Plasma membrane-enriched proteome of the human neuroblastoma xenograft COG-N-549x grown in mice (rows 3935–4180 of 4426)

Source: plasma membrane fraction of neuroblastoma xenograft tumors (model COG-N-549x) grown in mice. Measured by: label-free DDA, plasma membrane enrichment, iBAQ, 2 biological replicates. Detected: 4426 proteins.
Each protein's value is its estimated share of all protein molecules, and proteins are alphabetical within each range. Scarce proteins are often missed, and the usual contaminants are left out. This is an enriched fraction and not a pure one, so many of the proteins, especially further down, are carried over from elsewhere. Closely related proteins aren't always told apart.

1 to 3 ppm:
ATP-binding cassette sub-family C member 10 (ABCC10) [Q5T3U5]: annotated in: cell membrane and basolateral cell membrane; ATP-binding cassette sub-family C member 9 (ABCC9) [O60706]: annotated in: membrane; ATP-binding cassette sub-family F member 3 (ABCF3) [Q9NUQ8]; Activin receptor type-1-like (ACVRL1) [P37023]: annotated in: cell membrane; Double-stranded RNA-specific adenosine deaminase (ADAR) [P55265]: annotated in: cytoplasm and nucleus; Ankyrin repeat and LEM domain-containing protein 2 (ANKLE2) [Q86XL3]: annotated in: endoplasmic reticulum; RNA helicase aquarius (AQR) [O60306]: annotated in: nucleus and nucleoplasm; Rho guanine nucleotide exchange factor 11 (ARHGEF11) [O15085]: annotated in: cytoplasm and membrane; Rho guanine nucleotide exchange factor 12 (ARHGEF12) [Q9NZN5]: annotated in: cytoplasm and membrane; Arf-GAP with SH3 domain, ANK repeat and PH domain-containing protein 2 (ASAP2) [O43150]: annotated in: cytoplasm and Golgi; Aspartate beta-hydroxylase domain-containing protein 2 (ASPHD2) [Q6ICH7]: annotated in: membrane; Caytaxin (ATCAY) [Q86WG3]: annotated in: cell projection and axon; Autophagy-related protein 101 (ATG101) [Q9BSB4]: annotated in: cytoplasm and preautophagosomal structure; Beta-1,3-galactosyltransferase 6 (B3GALT6) [Q96L58]: annotated in: Golgi; Bridge-like lipid transfer protein family member 1 (BLTP1) [Q2LD37]: annotated in: cell membrane and endoplasmic reticulum; Ribosome biogenesis protein BOP1 (BOP1) [Q14137]: annotated in: nucleus and nucleolus; Integrator complex assembly factor BRAT1 (BRAT1) [Q6PJG6]: annotated in: nucleus and cytoplasm; Protein bassoon (BSN) [Q9UPA5]: annotated in: cytoplasm and presynaptic active zone; UPF0696 protein C11orf68 (C11orf68) [Q9H3H3]; CD320 antigen (CD320) [Q9NPF0]: annotated in: cell membrane; Cyclin-dependent kinase inhibitor 1B (CDKN1B) [P46527]: annotated in: nucleus and cytoplasm; Centrosomal protein 43 (CEP43) [O95684]: annotated in: cytoplasm and cytoskeleton.
Calcium homeostasis endoplasmic reticulum protein (CHERP) [Q8IWX8]: annotated in: cytoplasm and perinuclear region; Protein CIP2A (CIP2A) [Q8TCG1]: annotated in: cytoplasm and chromosome; Clustered mitochondria protein homolog (CLUH) [O75153]: annotated in: cytoplasm and cytoplasmic granule; Connector enhancer of kinase suppressor of ras 2 (CNKSR2) [Q8WXI2]: annotated in: cytoplasm and membrane; Collagen alpha-1(I) chain (COL1A1) [P02452]: annotated in: secreted and extracellular space; Netrin receptor DCC (DCC) [P43146]: annotated in: membrane; Delta(24)-sterol reductase (DHCR24) [Q15392]: annotated in: endoplasmic reticulum and Golgi; Death-inducer obliterator 1 (DIDO1) [Q9BTC0]: annotated in: cytoplasm and nucleus; Protein C-mannosyl-transferase DPY19L3 (DPY19L3) [Q6ZPD9]: annotated in: endoplasmic reticulum; Early endosome antigen 1 (EEA1) [Q15075]: annotated in: cytoplasm and early endosome membrane; Endosome/lysosome-associated apoptosis and autophagy regulator 1 (ELAPOR1) [Q6UXG2]: annotated in: cell membrane and late endosome membrane; Band 4.1-like protein 5 (EPB41L5) [Q9HCM4]: annotated in: cytoplasm and cell junction; Epidermal growth factor receptor substrate 15 (EPS15) [P42566]: annotated in: cytoplasm and cell membrane; Ribitol 5-phosphate transferase FKRP (FKRP) [Q9H9S5]: annotated in: Golgi and secreted; Formin-binding protein 1-like (FNBP1L) [Q5T0N5]: annotated in: cytoplasm and cytoskeleton; Beta-galactosidase-1-like protein 2 (GLB1L2) [Q8IW92]: annotated in: secreted; Glutaminase kidney isoform, mitochondrial (GLS) [O94925]: annotated in: mitochondrion and cytoplasm; Glypican-4 (GPC4) [O75487]: annotated in: cell membrane and secreted; HAUS augmin-like complex subunit 2 (HAUS2) [Q9NVX0]: annotated in: cytoplasm and cytoskeleton; 3-hydroxyisobutyryl-CoA hydrolase, mitochondrial (HIBCH) [Q6NVY1]: annotated in: mitochondrion; HLA class I histocompatibility antigen, C alpha chain (HLA-C) [P10321]: annotated in: cell membrane and endoplasmic reticulum; Integrin-linked kinase-associated serine/threonine phosphatase 2C (ILKAP) [Q9H0C8]: annotated in: cytoplasm.
E3 ubiquitin-protein ligase Itchy homolog (ITCH) [Q96J02]: annotated in: cell membrane and cytoplasm; Inositol 1,4,5-trisphosphate-gated calcium channel ITPR3 (ITPR3) [Q14573]: annotated in: endoplasmic reticulum and cytoplasmic vesicle; Kelch repeat and BTB domain-containing protein 2 (KBTBD2) [Q8IY47]; Lipoma-preferred partner (LPP) [Q93052]: annotated in: nucleus and cytoplasm; Leucine-rich repeat and calponin homology domain-containing protein 4 (LRCH4) [O75427]: annotated in: cell membrane; Macoilin (MACO1) [Q8N5G2]: annotated in: nucleus and cell projection; MAP kinase-activating death domain protein (MADD) [Q8WXG6]: annotated in: cell membrane and cytoplasm; Membrane-associated guanylate kinase, WW and PDZ domain-containing protein 3 (MAGI3) [Q5TCQ9]: annotated in: cell membrane and cell junction; Mitogen-activated protein kinase kinase kinase 20 (MAP3K20) [Q9NYL2]: annotated in: cytoplasm and nucleus; Mitogen-activated protein kinase 10 (MAPK10) [P53779]: annotated in: cytoplasm and membrane; RNA N(6)-adenosine-methyltransferase METTL16 (METTL16) [Q86W50]: annotated in: nucleus and cytoplasm; MICAL-like protein 1 (MICALL1) [Q8N3F8]: annotated in: recycling endosome membrane and late endosome membrane; Adenylyltransferase and sulfurtransferase MOCS3 (MOCS3) [O95396]: annotated in: cytoplasm and cytosol; Large ribosomal subunit protein uL4m (MRPL4) [Q9BYD3]: annotated in: mitochondrion; Large ribosomal subunit protein mL44 (MRPL44) [Q9H9J2]: annotated in: mitochondrion; Small ribosomal subunit protein mS22 (MRPS22) [P82650]: annotated in: mitochondrion; Protein misato homolog 1 (MSTO1) [Q9BUK6]: annotated in: mitochondrion and cytoplasm; Metastasis-associated protein MTA1 (MTA1) [Q13330]: annotated in: nucleus and cytoplasm; Unconventional myosin-IXb (MYO9B) [Q13459]: annotated in: cytoplasm and cell cortex; Neuron navigator 1 (NAV1) [Q8NEY1]: annotated in: cytoplasm and cytoskeleton; Kinetochore protein NDC80 homolog (NDC80) [O14777]: annotated in: nucleus and chromosome; Protein kinase C-binding protein NELL2 (NELL2) [Q99435]: annotated in: secreted.
NHS-like protein 2 (NHSL2) [Q5HYW2]; 60S ribosomal export protein NMD3 (NMD3) [Q96D46]: annotated in: cytoplasm and nucleus; BOS complex subunit NOMO1 (NOMO1) [Q15155]: annotated in: endoplasmic reticulum; Nuclear pore complex protein Nup153 (NUP153) [P49790]: annotated in: nucleus and nuclear pore complex; UDP-N-acetylglucosamine--peptide N-acetylglucosaminyltransferase 110 kDa subunit (OGT) [O15294]: annotated in: nucleus and cytoplasm; Pericentriolar material 1 protein (PCM1) [Q15154]: annotated in: cytoplasm and cytoskeleton; PEST proteolytic signal-containing nuclear protein (PCNP) [Q8WW12]: annotated in: nucleus; cAMP and cAMP-inhibited cGMP 3',5'-cyclic phosphodiesterase 10A (PDE10A) [Q9Y233]: annotated in: cytoplasm and cytosol; Na(+)/H(+) exchange regulatory cofactor NHE-RF3 (PDZK1/PDZK1P1) [Q5T2W1]: annotated in: membrane and cell membrane; Peroxisomal membrane protein PEX16 (PEX16) [Q9Y5Y5]: annotated in: peroxisome; Phosphatidylinositol N-acetylglucosaminyltransferase subunit A (PIGA) [P37287]: annotated in: endoplasmic reticulum; Phosphoinositide 3-kinase regulatory subunit 4 (PIK3R4) [Q99570]: annotated in: late endosome and cytoplasmic vesicle; Tissue-type plasminogen activator (PLAT) [P00750]: annotated in: secreted and extracellular space; Pleckstrin homology domain-containing family A member 7 (PLEKHA7) [Q6IQ23]: annotated in: cell junction and adherens junction; Plexin-D1 (PLXND1) [Q9Y4D7]: annotated in: cell membrane and cell projection; Pogo transposable element with ZNF domain (POGZ) [Q7Z3K3]: annotated in: nucleus and chromosome; DNA polymerase alpha subunit B (POLA2) [Q14181]: annotated in: nucleus; Polymerase delta-interacting protein 3 (POLDIP3) [Q9BY77]: annotated in: nucleus and cytoplasm; Protein O-mannosyl-transferase 2 (POMT2) [Q9UKY4]: annotated in: endoplasmic reticulum; Protein PRRC2B (PRRC2B) [Q5JSZ5]; Rab GTPase-activating protein 1-like (RABGAP1L) [Q5R372]: annotated in: cytoplasmic vesicle and early endosome; Ras-associating and dilute domain-containing protein (RADIL) [Q96JH8].
Retinoblastoma-associated protein (RB1) [P06400]: annotated in: nucleus and cytoplasm; RAB11-binding protein RELCH (RELCH) [Q9P260]: annotated in: recycling endosome and Golgi; RanBP2-like and GRIP domain-containing protein 3 (RGPD3/RGPD4) [A6NKT7]; Rapamycin-insensitive companion of mTOR (RICTOR) [Q6R327]: annotated in: cell membrane and endoplasmic reticulum; Receptor-interacting serine/threonine-protein kinase 1 (RIPK1) [Q13546]: annotated in: cytoplasm and cell membrane; Regulator of microtubule dynamics protein 3 (RMDN3) [Q96TC7]: annotated in: mitochondrion and cytoplasm; Inactive tyrosine-protein kinase transmembrane receptor ROR1 (ROR1) [Q01973]: annotated in: membrane and cell projection; Regulatory-associated protein of mTOR (RPTOR) [Q8N122]: annotated in: lysosome and cytoplasm; RUN domain-containing protein 1 (RUNDC1) [Q96C34]; Sterol regulatory element-binding protein cleavage-activating protein (SCAP) [Q12770]: annotated in: endoplasmic reticulum and Golgi; Leukocyte elastase inhibitor (SERPINB1) [P30740]: annotated in: secreted and cytoplasm; Histone-lysine N-methyltransferase SETD1A (SETD1A) [O15047]: annotated in: nucleus and chromosome; Sodium-dependent phosphate transporter 1 (SLC20A1) [Q8WUM9]: annotated in: cell membrane; Solute carrier family 2, facilitated glucose transporter member 6 (SLC2A6) [Q9UGQ3]: annotated in: lysosome; Proton-coupled amino acid transporter 1 (SLC36A1) [Q7Z2H8]: annotated in: cell membrane and apical cell membrane; Large neutral amino acids transporter small subunit 2 (SLC7A8) [Q9UHI5]: annotated in: cell membrane and basolateral cell membrane; SWI/SNF-related matrix-associated actin-dependent regulator of chromatin subfamily A member 1 (SMARCA1) [P28370]: annotated in: nucleus and chromosome; Structural maintenance of chromosomes flexible hinge domain-containing protein 1 (SMCHD1) [A6NHR9]: annotated in: chromosome; Synaptosomal-associated protein 47 (SNAP47) [Q5SQN1]: annotated in: endomembrane system and cytoplasm; SLIT-ROBO Rho GTPase-activating protein 1 (SRGAP1) [Q7Z6B7]; Nesprin-2 (SYNE2) [Q8WXH0]: annotated in: nucleus and sarcoplasmic reticulum membrane; Synaptojanin-1 (SYNJ1) [O43426]: annotated in: cytoplasm and perinuclear region.
Protein TASOR (TASOR) [Q9UK61]: annotated in: nucleus and chromosome; Tudor and KH domain-containing protein (TDRKH) [Q9Y2W6]: annotated in: cytoplasm and mitochondrion; Telomere length regulation protein TEL2 homolog (TELO2) [Q9Y4R8]: annotated in: cytoplasm and membrane; Thrombospondin-2 (THBS2) [P35442]; Thrombospondin-4 (THBS4) [P35443]: annotated in: endoplasmic reticulum and sarcoplasmic reticulum; Transducin-like enhancer protein 4 (TLE4/TLE1) [Q04727]: annotated in: nucleus; Transmembrane protein 132A (TMEM132A) [Q24JP5]: annotated in: Golgi and endoplasmic reticulum; Transmembrane protein 39B (TMEM39B) [Q9GZU3]: annotated in: endoplasmic reticulum; TNF receptor-associated factor 6 (TRAF6) [Q9Y4K3]: annotated in: cytoplasm and cell cortex; Hamartin (TSC1) [Q92574]: annotated in: lysosome and cytoplasm; Thioredoxin domain-containing protein 16 (TXNDC16) [Q9P2K2]: annotated in: secreted and endoplasmic reticulum; Deubiquitinating protein VCPIP1 (VCPIP1) [Q96JH7]: annotated in: nucleus and cytoplasm; Syndetin (VPS50) [Q96JG6]: annotated in: recycling endosome and membrane; Palmitoyltransferase ZDHHC20 (ZDHHC20) [Q5W0Z9]: annotated in: Golgi and cell membrane.

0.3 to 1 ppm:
Phospholipid-transporting ATPase ABCA1 (ABCA1) [O95477]: annotated in: cell membrane and endosome; Active breakpoint cluster region-related protein (ABR) [Q12979]: annotated in: cell projection and dendritic spine; Protein ELYS (AHCTF1) [Q8WYP5]: annotated in: cytoplasm and nucleus; Delta-aminolevulinic acid dehydratase (ALAD) [P13716]: annotated in: cytoplasm and cytosol; Dolichyl pyrophosphate Glc1Man9GlcNAc2 alpha-1,3-glucosyltransferase (ALG8) [Q9BVK2]: annotated in: endoplasmic reticulum; Ankyrin repeat and MYND domain-containing protein 2 (ANKMY2) [Q8IV38]: annotated in: cell projection and cilium; Phospholipid-transporting ATPase IF (ATP11B) [Q9Y2G3]: annotated in: recycling endosome membrane and early endosome; Late secretory pathway protein AVL9 homolog (AVL9) [Q8NBF6]: annotated in: recycling endosome and membrane; Breast cancer anti-estrogen resistance protein 1 (BCAR1) [P56945]: annotated in: cell junction and focal adhesion; Dehydrogenase/reductase SDR family member 6 (BDH2) [Q9BUT1]: annotated in: cytoplasm; Complement component C6 (C6) [P13671]: annotated in: secreted and target cell membrane; Calmodulin-regulated spectrin-associated protein 2 (CAMSAP2) [Q08AD1]: annotated in: cytoplasm and cytoskeleton; Cerebral cavernous malformations 2 protein (CCM2) [Q9BSQ5]: annotated in: cytoplasm; Translation initiation factor eIF2 assembly protein (CDC123) [O75794]: annotated in: cytoplasm; Cell division cycle protein 23 homolog (CDC23) [Q9UJX2]; Serine/threonine-protein kinase MRCK alpha (CDC42BPA) [Q5VT25]: annotated in: cytoplasm and cell projection; Cyclin-dependent kinase 8 (CDK8/CDK19) [P49336]: annotated in: nucleus.
Protein CLEC16A (CLEC16A) [Q2KHT3]: annotated in: endosome membrane and lysosome; CAP-Gly domain-containing linker protein 2 (CLIP2) [Q9UDT6]: annotated in: cytoplasm and cytoskeleton; Disabled homolog 2-interacting protein (DAB2IP) [Q5VWQ8]: annotated in: cytoplasm and cell membrane; ATP-dependent RNA helicase DHX29 (DHX29) [Q7Z478]: annotated in: cytoplasm; Putative ATP-dependent RNA helicase DHX57 (DHX57) [Q6P158]; Endoribonuclease Dicer (DICER1) [Q9UPY3]: annotated in: cytoplasm and perinuclear region; DNA (cytosine-5)-methyltransferase 3A (DNMT3A) [Q9Y6K1]: annotated in: nucleus and chromosome; Dedicator of cytokinesis protein 11 (DOCK11) [Q5JSL3]; Eukaryotic translation initiation factor 4E type 2 (EIF4E2) [O60573]: annotated in: cytoplasm and p-body; Endonuclease domain-containing 1 protein (ENDOD1) [O94919]: annotated in: secreted; Ectonucleoside triphosphate diphosphohydrolase 4 (ENTPD4) [Q9Y227]: annotated in: cytoplasmic vesicle and autophagosome membrane; DNA excision repair protein ERCC-6-like (ERCC6L) [Q2NKX8]: annotated in: chromosome and centromere; Exostosin-like 3 (EXTL3) [O43909]: annotated in: endoplasmic reticulum and Golgi; F-box only protein 41 (FBXO41) [Q8TF61]; Formin-binding protein 1 (FNBP1) [Q96RU3]: annotated in: cytoplasm and cytoskeleton; Protein furry homolog-like (FRYL) [O94915]; N-acetylgalactosamine kinase (GALK2) [Q01415].
Polypeptide N-acetylgalactosaminyltransferase 1 (GALNT1) [Q10472]: annotated in: Golgi and secreted; Gigaxonin (GAN) [Q9H2C0]: annotated in: cytoplasm and cytoskeleton; 1,4-alpha-glucan-branching enzyme (GBE1) [Q04446]; Guanine nucleotide-binding protein subunit alpha-12 (GNA12) [Q03113]: annotated in: cell membrane and lateral cell membrane; Progranulin (GRN) [P28799]: annotated in: secreted and lysosome; General transcription factor 3C polypeptide 5 (GTF3C5) [Q9Y5Q8]: annotated in: nucleus; Probable E3 ubiquitin-protein ligase HECTD4 (HECTD4) [Q9Y4D8]: annotated in: membrane; Probable helicase with zinc finger domain (HELZ) [P42694]: annotated in: nucleus; Heterogeneous nuclear ribonucleoprotein U-like protein 1 (HNRNPUL1) [Q9BUJ2]: annotated in: nucleus; Inhibitor of nuclear factor kappa-B kinase-interacting protein (IKBIP) [Q70UQ0]: annotated in: endoplasmic reticulum; Katanin p60 ATPase-containing subunit A-like 1 (KATNAL1) [Q9BW62]: annotated in: cytoplasm and cytoskeleton; Potassium voltage-gated channel subfamily KQT member 2 (KCNQ2) [O43526]: annotated in: cell membrane; Kinesin-like protein KIF11 (KIF11) [P52732]: annotated in: cytoplasm and cytoskeleton; Kinesin-like protein KIF13B (KIF13B) [Q9NQT8]: annotated in: cytoplasm and cytoskeleton; DNA ligase 3 (LIG3) [P49916]: annotated in: mitochondrion and nucleus; Lon protease homolog 2, peroxisomal (LONP2) [Q86WA8]: annotated in: peroxisome; Low-density lipoprotein receptor-related protein 8 (LRP8) [Q14114]: annotated in: cell membrane and secreted.
Leucine-rich repeat-containing protein 1 (LRRC1) [Q9BTT6]: annotated in: cytoplasm and membrane; Leucine-rich repeat-containing protein 41 (LRRC41) [Q15345]; Leucine-rich repeat neuronal protein 3 (LRRN3) [Q9H3W5]: annotated in: membrane; Endoplasmic reticulum mannosyl-oligosaccharide 1,2-alpha-mannosidase (MAN1B1) [Q9UKM7]: annotated in: endoplasmic reticulum; Mitogen-activated protein kinase kinase kinase 3 (MAP3K3) [Q99759]; C-Jun-amino-terminal kinase-interacting protein 3 (MAPK8IP3) [Q9UPT6]: annotated in: cytoplasm and Golgi; Myc-associated zinc finger protein (MAZ) [P56270]: annotated in: nucleus; NAD-dependent malic enzyme, mitochondrial (ME2) [P23368]: annotated in: mitochondrion; Small ribosomal subunit protein mS31 (MRPS31) [Q92665]: annotated in: mitochondrion; Microtubule cross-linking factor 1 (MTCL1) [Q9Y4B5]: annotated in: lateral cell membrane and apical cell membrane; Methionine synthase (MTR) [Q99707]: annotated in: cytoplasm; Sialidase-3 (NEU3) [Q9UQ49]: annotated in: cell membrane and membrane; Neuroguidin (NGDN) [Q8NEJ9]: annotated in: nucleus and nucleolus; Nischarin (NISCH) [Q9Y2I1]: annotated in: cell membrane and cytoplasm; Nucleoporin p54 (NUP54) [Q7Z3B4]: annotated in: nucleus and nuclear pore complex; Nuclear pore complex protein Nup85 (NUP85) [Q9BW27]: annotated in: nucleus and nuclear pore complex; Nuclear RNA export factor 1 (NXF1) [Q9UBU9]: annotated in: nucleus and nucleoplasm.
Origin recognition complex subunit 2 (ORC2) [Q13416]: annotated in: nucleus; Origin recognition complex subunit 3 (ORC3) [Q9UBD5]: annotated in: nucleus and chromosome; Origin recognition complex subunit 4 (ORC4) [O43929]: annotated in: nucleus; Ubiquitin thioesterase otulin (OTULIN) [Q96BN8]: annotated in: cytoplasm; P2X purinoceptor 3 (P2RX3) [P56373]: annotated in: cell membrane; Palladin (PALLD) [Q8WX93]: annotated in: cytoplasm and cytoskeleton; Protocadherin beta-10 (PCDHB10) [Q9UN67]: annotated in: cell membrane; Protocadherin beta-5 (PCDHB5) [Q9Y5E4]: annotated in: cell membrane; Protein O-mannosyl-transferase 1 (POMT1) [Q9Y6A1]: annotated in: endoplasmic reticulum; Protoporphyrinogen oxidase (PPOX) [P50336]: annotated in: mitochondrion; Serine/threonine-protein phosphatase 2A 56 kDa regulatory subunit gamma isoform (PPP2R5C) [Q13362]: annotated in: nucleus and chromosome; Serine/threonine-protein phosphatase 6 regulatory subunit 2 (PPP6R2) [O75170]: annotated in: cytoplasm; Serine/threonine-protein kinase D2 (PRKD2) [Q9BZL6]: annotated in: cytoplasm and cell membrane; Protein arginine N-methyltransferase 3 (PRMT3) [O60678]: annotated in: cytoplasm and cytosol; Protein PRRC2C (PRRC2C) [Q9Y520]: annotated in: cytoplasm and stress granule; Focal adhesion kinase 1 (PTK2) [Q05397]: annotated in: cell junction and focal adhesion; Pseudouridylate synthase 7 homolog (PUS7) [Q96PZ0]: annotated in: nucleus.
All-trans-retinol 13,14-reductase (RETSAT) [Q6NUM9]: annotated in: endoplasmic reticulum; E3 ubiquitin-protein ligase RNF14 (RNF14) [Q9UBS8]: annotated in: cytoplasm and nucleus; RNA polymerase I-specific transcription initiation factor RRN3 (RRN3/RRN3P2) [Q9NYV6]: annotated in: nucleus and nucleolus; Rotatin (RTTN) [Q86VV8]: annotated in: cytoplasm and cytoskeleton; Deoxynucleoside triphosphate triphosphohydrolase SAMHD1 (SAMHD1) [Q9Y3Z3]: annotated in: nucleus and chromosome; Myotubularin-related protein 5 (SBF1) [O95248]: annotated in: cytoplasm and perinuclear region; Protein SDA1 homolog (SDAD1) [Q9NVU7]: annotated in: nucleus and nucleolus; Septin-10 (SEPTIN10) [Q9P0V9]: annotated in: cytoplasm and cytoskeleton; SEC14 domain and spectrin repeat-containing protein 1 (SESTD1) [Q86VW0]; Sodium-independent sulfate anion transporter (SLC26A11) [Q86WA9]: annotated in: cell membrane and lysosome; Sodium/hydrogen exchanger 7 (SLC9A7) [Q96T83]: annotated in: Golgi and recycling endosome membrane; Protein SON (SON) [P18583]: annotated in: nucleus; Son of sevenless homolog 1 (SOS1) [Q07889]; Spartin (SPART) [Q8N0X7]: annotated in: cytoplasm and midbody; Spermatogenesis-associated serine-rich protein 2 (SPATS2) [Q86XZ4]: annotated in: cytoplasm; Sulfotransferase 4A1 (SULT4A1) [Q9BR01]: annotated in: cytoplasm; SUN domain-containing protein 1 (SUN1) [O94901]: annotated in: nucleus.
Testis-expressed protein 10 (TEX10) [Q9NXF1]: annotated in: nucleus and nucleoplasm; THO complex subunit 2 (THOC2) [Q8NI27]: annotated in: nucleus and cytoplasm; E3 ubiquitin-protein ligase TRIM4 (TRIM4) [Q9C037]: annotated in: cytoplasm; Activating signal cointegrator 1 (TRIP4) [Q15650]: annotated in: nucleus and cytoplasm; CCA tRNA nucleotidyltransferase 1, mitochondrial (TRNT1) [Q96Q11]: annotated in: mitochondrion and cytoplasm; RING finger protein unkempt homolog (UNK) [Q9C0B0]: annotated in: cytoplasm; Regulator of nonsense transcripts 2 (UPF2) [Q9HAU5]: annotated in: cytoplasm and perinuclear region; Ubiquitin carboxyl-terminal hydrolase 13 (USP13) [Q92995]: annotated in: cytoplasm; Ubiquitin carboxyl-terminal hydrolase 30 (USP30) [Q70CQ3]: annotated in: mitochondrion; Ubiquitin carboxyl-terminal hydrolase 9Y (USP9Y) [O00507]; Vacuolar protein sorting-associated protein 41 homolog (VPS41) [P49754]: annotated in: endosome membrane and late endosome membrane; WAS protein family homolog 6 (WASH6P) [Q9NQA3]: annotated in: early endosome membrane and recycling endosome membrane; WD repeat-containing protein 41 (WDR41) [Q9HAD4]: annotated in: cytoplasm; WD repeat-containing protein 7 (WDR7) [Q9Y4E6]; DNA repair protein XRCC1 (XRCC1) [P18887]: annotated in: nucleus and chromosome; Zinc finger homeobox protein 3 (ZFHX3) [Q15911]: annotated in: nucleus and cytoplasm; DBIRD complex subunit ZNF326 (ZNF326) [Q5BKZ1]: annotated in: nucleus.
Zinc finger SWIM domain-containing protein 8 (ZSWIM8) [A7E2V4]: annotated in: cytoplasm and cytosol; Zyxin (ZYX) [Q15942]: annotated in: cytoplasm and cytoskeleton; Zinc finger ZZ-type and EF-hand domain-containing protein 1 (ZZEF1) [O43149].